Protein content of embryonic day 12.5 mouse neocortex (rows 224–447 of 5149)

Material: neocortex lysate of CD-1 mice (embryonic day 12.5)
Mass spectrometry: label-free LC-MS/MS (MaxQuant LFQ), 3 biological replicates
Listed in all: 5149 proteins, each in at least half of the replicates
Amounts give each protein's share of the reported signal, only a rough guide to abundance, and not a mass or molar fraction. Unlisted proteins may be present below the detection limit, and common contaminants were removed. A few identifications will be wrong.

224. Prorsd1 [Q9D820]; 860 ppm
225. Prpf8 [Q99PV0]; 860 ppm
226. Mcm4 [P49717]; 850 ppm
227. Ssrp1 [Q08943]; 850 ppm
228. Rrm1 [P07742]; 850 ppm
229. H4c1 [P62806]; 850 ppm
230. Sae1 [Q9R1T2]; 840 ppm
231. Mcm6 [P97311]; 840 ppm
232. Pgd [Q9DCD0]; 840 ppm
233. Xpo1 [Q6P5F9]; 840 ppm
234. Acat2 [Q8CAY6]; 840 ppm
235. Ywhag [P61982]; 840 ppm
236. Ddb1 [Q3U1J4]; 830 ppm
237. Ilf3 [Q9Z1X4]; 830 ppm
238. Rpl31 [P62900]; 830 ppm
239. Huwe1 [Q7TMY8]; 830 ppm
240. Eif3b [Q8JZQ9]; 830 ppm
241. Psip1 [Q99JF8]; 820 ppm
242. Npepps [Q11011]; 820 ppm
243. Rbmxl1 [Q91VM5]; 810 ppm
244. Caprin1 [Q60865]; 810 ppm
245. Adh5 [P28474]; 810 ppm
246. Ddah2 [Q99LD8]; 810 ppm
247. Ssb [P32067]; 810 ppm
248. Pygb [Q8CI94]; 800 ppm
249. Fkbp3 [Q62446]; 790 ppm
250. Ywhaq [P68254]; 790 ppm
251. Gpi [P06745]; 790 ppm
252. Hspa9 [P38647]; 780 ppm
253. Gcn1 [E9PVA8]; 780 ppm
254. Mcm7 [Q61881]; 780 ppm
255. Rtcb [Q99LF4]; 780 ppm
256. Vcl [Q64727]; 780 ppm
257. Macroh2a1 [Q9QZQ8]; 780 ppm
258. Gmps [Q3THK7]; 780 ppm
259. Rars1 [Q9D0I9]; 770 ppm
260. Tnpo1 [Q8BFY9]; 770 ppm
261. Eif4g1 [E9PVC5]; 770 ppm
262. Ube2i [P63280]; 770 ppm
263. Atxn10 [P28658]; 770 ppm
264. Prmt1 [Q9JIF0]; 760 ppm
265. G3bp1 [P97855]; 760 ppm
266. Lars1 [Q8BMJ2]; 750 ppm
267. Sf3a1 [Q8K4Z5]; 750 ppm
268. Dars1 [Q922B2]; 750 ppm
269. Rpl23a [P62751]; 750 ppm
270. Myl6 [Q60605]; 750 ppm
271. Myef2 [Q8C854]; 750 ppm
272. Eif3c [Q8R1B4]; 750 ppm
273. Arhgdia [Q99PT1]; 740 ppm
274. Psma1 [Q9R1P4]; 740 ppm
275. Eef1d [A0A0R4J1E2]; 740 ppm
276. Numa1 [E9Q7G0]; 740 ppm
277. Hcfc1 [Q61191]; 740 ppm
278. Cnn3 [Q9DAW9]; 740 ppm
279. Rps8 [P62242]; 740 ppm
280. Ahcy [P50247]; 730 ppm
281. U2af1 [Q9D883]; 730 ppm
282. Snrpb/Snrpn [P27048]; 730 ppm
283. Ipo9 [Q91YE6]; 720 ppm
284. Tuba1b [P05213]; 720 ppm
285. Rps15a [P62245]; 720 ppm
286. Chd4 [Q6PDQ2]; 720 ppm
287. Hmgb2 [P30681]; 720 ppm
288. Glrx3 [Q9CQM9]; 720 ppm
289. Sf3b1 [Q99NB9]; 720 ppm
290. Sptbn1 [Q62261]; 720 ppm
291. Ap2b1 [Q9DBG3]; 710 ppm
292. Eif4h [Q9WUK2]; 700 ppm
293. Ctps2 [P70303]; 700 ppm
294. Eif3e [P60229]; 700 ppm
295. Gtf2i [Q9ESZ8]; 700 ppm
296. Prpf19 [Q99KP6]; 690 ppm
297. Smarca5 [Q91ZW3]; 690 ppm
298. Psmc2 [P46471]; 690 ppm
299. Ganab [Q8BHN3]; 690 ppm
300. Uchl1 [Q9R0P9]; 680 ppm
301. Cbx5 [Q61686]; 680 ppm
302. Mapre1 [Q61166]; 670 ppm
303. H3c2 [P84228]; 670 ppm
304. Psmc5 [P62196]; 670 ppm
305. Rplp1 [P47955]; 670 ppm
306. Gm20431 [E9PY39]; 670 ppm
307. Phb2 [O35129]; 670 ppm
308. Psma5 [Q9Z2U1]; 670 ppm
309. Idh2 [P54071]; 660 ppm
310. Rad23b [P54728]; 660 ppm
311. Smc1a [Q9CU62]; 660 ppm
312. Nmral1 [Q8K2T1]; 650 ppm
313. Rbm39 [Q8VH51]; 650 ppm
314. Pgls [Q9CQ60]; 650 ppm
315. Rpl36 [P47964]; 640 ppm
316. Cs [Q9CZU6]; 640 ppm
317. Macf1 [Q9QXZ0]; 640 ppm
318. Ranbp1 [P34022]; 640 ppm
319. Dhx15 [O35286]; 640 ppm
320. Dnmt1 [P13864]; 640 ppm
321. Cdk1 [P11440]; 640 ppm
322. Ruvbl2 [Q9WTM5]; 630 ppm
323. Psma7 [Q9Z2U0]; 630 ppm
324. Psmd1 [Q3TXS7]; 630 ppm
325. Igf2bp3 [Q9CPN8]; 630 ppm
326. Srrm2 [Q8BTI8]; 630 ppm
327. Eif3f [Q9DCH4]; 630 ppm
328. Ckap5 [A2AGT5]; 630 ppm
329. Rps20 [P60867]; 630 ppm
330. Eif3i [Q9QZD9]; 630 ppm
331. Cbx3 [P23198]; 620 ppm
332. Rpl7 [P14148]; 620 ppm
333. Sf3a3 [Q9D554]; 620 ppm
334. Cnbp [A0A0N4SVS6]; 620 ppm
335. Naa15 [Q80UM3]; 610 ppm
336. Actr3 [Q99JY9]; 610 ppm
337. Ccar2 [Q8VDP4]; 610 ppm
338. Rpl35a [O55142]; 610 ppm
339. Copa [Q8CIE6]; 610 ppm
340. Upf1 [Q9EPU0]; 610 ppm
341. Iars1 [Q8BU30]; 600 ppm
342. Cotl1 [Q9CQI6]; 600 ppm
343. Psma4 [Q9R1P0]; 600 ppm
344. Anp32e [P97822]; 600 ppm
345. Raly [Q64012]; 600 ppm
346. Psmd3 [P14685]; 590 ppm
347. Aco2 [Q99KI0]; 590 ppm
348. Eif3l [Q8QZY1]; 590 ppm
349. Psmc3 [O88685]; 590 ppm
350. Hint1 [P70349]; 590 ppm
351. Gnb1 [P62874]; 580 ppm
352. Slc25a5 [P51881]; 580 ppm
353. Cyfip2 [Q5SQX6]; 580 ppm
354. Rps14 [P62264]; 570 ppm
355. Elavl4 [Q61701]; 570 ppm
356. Gnai2 [P08752]; 570 ppm
357. Snrpd2 [P62317]; 570 ppm
358. G6pdx [Q00612]; 570 ppm
359. Capzb [A2AMW0]; 570 ppm
360. Eif2s3x [Q9Z0N1]; 570 ppm
361. Ppp2ca [P63330]; 570 ppm
362. Sarnp [Q9D1J3]; 560 ppm
363. U2af2 [P26369]; 560 ppm
364. Uba2 [Q9Z1F9]; 560 ppm
365. Sars1 [P26638]; 560 ppm
366. Rpl8 [P62918]; 560 ppm
367. Gspt1 [Q8R050]; 560 ppm
368. Map2 [P20357]; 560 ppm
369. Naca [Q60817]; 550 ppm
370. Pafah1b3 [Q61205]; 550 ppm
371. Rpl13a [P19253]; 550 ppm
372. Ruvbl1 [P60122]; 550 ppm
373. Kars1 [Q99MN1]; 550 ppm
374. Apex1 [P28352]; 550 ppm
375. Srsf7 [Q8BL97]; 550 ppm
376. Strap [Q9Z1Z2]; 550 ppm
377. Ranbp2 [Q9ERU9]; 550 ppm
378. Ap2a1 [P17426]; 550 ppm
379. Tars1 [Q9D0R2]; 550 ppm
380. Smc3 [Q9CW03]; 550 ppm
381. Cnpy2 [Q9QXT0]; 550 ppm
382. Eif2s1 [Q6ZWX6]; 540 ppm
383. Gstp1/Gstp2 [P19157]; 540 ppm
384. Nsfl1c [Q9CZ44]; 540 ppm
385. Rangap1 [P46061]; 540 ppm
386. Csde1 [Q91W50]; 540 ppm
387. Psma6 [Q9QUM9]; 540 ppm
388. Rps10 [A0A3B2W864]; 540 ppm
389. Mybbp1a [Q7TPV4]; 540 ppm
390. Safb [D3YXK2]; 540 ppm
391. Psmd13 [Q9WVJ2]; 540 ppm
392. Psmb6 [Q60692]; 540 ppm
393. Rab1a [P62821]; 530 ppm
394. Prdm16 [A2A930]; 530 ppm
395. Tuba1c [P68373]; 530 ppm
396. Glo1 [Q9CPU0]; 530 ppm
397. Anp32b [Q9EST5]; 530 ppm
398. Hnrnpdl [D3YTQ3]; 530 ppm
399. Hars1 [Q61035]; 530 ppm
400. Farsb [Q9WUA2]; 530 ppm
401. Blmh [Q8R016]; 530 ppm
402. Rps27a/Ubb/Ubc [P62983]; 530 ppm
403. Smc2 [Q8CG48]; 530 ppm
404. Msh6 [P54276]; 520 ppm
405. Puf60 [Q3UEB3]; 520 ppm
406. Ctnna1 [P26231]; 520 ppm
407. Bub3 [Q9WVA3]; 520 ppm
408. Hnrnpul2 [Q00PI9]; 520 ppm
409. Ctbp2 [P56546]; 520 ppm
410. Bzw1 [Q9CQC6]; 520 ppm
411. Msi1 [Q61474]; 520 ppm
412. Hdlbp [Q8VDJ3]; 520 ppm
413. Septin9 [Q80UG5]; 520 ppm
414. Api5 [O35841]; 510 ppm
415. Nme1 [P15532]; 510 ppm
416. Khdrbs1 [Q60749]; 510 ppm
417. Pak2 [Q8CIN4]; 510 ppm
418. Ncapd2 [Q8K2Z4]; 510 ppm
419. Nudc [O35685]; 500 ppm
420. Ppp1ca [P62137]; 500 ppm
421. Sf3b2 [Q3UJB0]; 500 ppm
422. Hbb-bs [A8DUK4]; 500 ppm
423. Msh2 [P43247]; 500 ppm
424. Sod1 [P08228]; 500 ppm
425. Hyou1 [Q9JKR6]; 500 ppm
426. Tubb3 [Q9ERD7]; 490 ppm
427. Srrt [Q99MR6]; 490 ppm
428. Marcksl1 [P28667]; 490 ppm
429. Dek [Q7TNV0]; 490 ppm
430. Ddx21 [Q9JIK5]; 490 ppm
431. Erh [P84089]; 490 ppm
432. Rpl28 [P41105]; 490 ppm
433. Nup93 [Q8BJ71]; 490 ppm
434. Apoa1 [Q00623]; 480 ppm
435. Aprt [P08030]; 480 ppm
436. Rdx [P26043]; 470 ppm
437. Usp9x [P70398]; 470 ppm
438. Txnl1 [Q8CDN6]; 470 ppm
439. Eif4b [Q8BGD9]; 470 ppm
440. Ctps1 [P70698]; 470 ppm
441. Psmd6 [Q99JI4]; 470 ppm
442. Abce1 [P61222]; 470 ppm
443. Canx [P35564]; 470 ppm
444. Gars1 [Q9CZD3]; 470 ppm
445. Nars1 [Q8BP47]; 470 ppm
446. Ubr4 [A2AN08]; 470 ppm
447. Ipo7 [Q9EPL8]; 460 ppm